== Dmel\CG32069 – Immediate early response 3-interacting protein 1, Drosophila melanogaster ==

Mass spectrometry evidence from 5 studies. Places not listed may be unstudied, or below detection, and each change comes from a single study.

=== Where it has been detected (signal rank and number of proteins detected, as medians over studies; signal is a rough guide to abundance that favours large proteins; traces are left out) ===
- larva [#1800 of 5100 (2 studies, 1800 to 1900)]
- midgut [#1400 of 2400 (1 study)]
- prepupa [#2700 of 6900 (1 study)]
- testis [#3400 of 5700 (1 study)]

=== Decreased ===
- P. entomophila infection (16 h) vs uninfected, in dissected guts of adult female Drosophila melanogaster: 2.7-fold (n=5)